Bos taurus CSNK2A1 Casein kinase II subunit alpha

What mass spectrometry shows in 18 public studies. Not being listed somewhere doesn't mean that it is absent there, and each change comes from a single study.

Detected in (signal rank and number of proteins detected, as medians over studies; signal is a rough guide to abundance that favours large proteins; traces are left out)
• sperm — rank 300 of 1700 (3 studies, 210 to 320)
• 8-12 cell embryo — rank 410 of 1600 (1 study)
• rumen epithelium — rank 720 of 3000 (1 study)
• anterior pituitary — rank 840 of 3800 (1 study)
• blastocyst — rank 660 of 2200 (2 studies, 470 to 840)
• embryo — rank 590 of 1700 (1 study)
• peripheral blood lymphocytes — rank 620 of 1900 (1 study)
• 4-6 cell embryo — rank 580 of 1600 (1 study)
• arcuate nucleus — rank 1000 of 4300 (1 study)
• testis — rank 1100 of 4400 (1 study)
• liver — rank 450 of 720 (1 study)
• granulosa cells — rank 1100 of 4100 (1 study)
• submandibular gland — rank 1000 of 3100 (1 study)
• corpus luteum — rank 780 of 1700 (1 study)
• kidney — rank 1600 of 5200 (1 study)
• myoblasts — rank 1900 of 4800 (1 study)
• soft palate epithelial cells (Bos taurus with Foot-and-mouth disease virus) — rank 1500 of 2400 (1 study)